## Proteoglycan 4 (CELE_ZC449.5) in Caenorhabditis elegans

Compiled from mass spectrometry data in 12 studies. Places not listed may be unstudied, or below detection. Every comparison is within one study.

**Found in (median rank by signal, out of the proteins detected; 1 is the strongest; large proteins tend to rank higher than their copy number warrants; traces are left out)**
• whole organism | rank 2100 of 4800 (4 studies, 1700 to 2900)
• whole body | rank 2400 of 5100 (3 studies, 2100 to 3400)
• young adult | rank 2500 of 5400 (1 study)
• whole animal | rank 3000 of 5500 (2 studies)

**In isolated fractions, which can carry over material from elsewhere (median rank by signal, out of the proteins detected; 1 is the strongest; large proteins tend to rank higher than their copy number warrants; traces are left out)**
• whole animal, polysomes | rank 770 of 2900 (1 study)

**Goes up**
• day 5 vs day 1 of adulthood, wild type — whole adult C. elegans worms — 3.5x (n=4)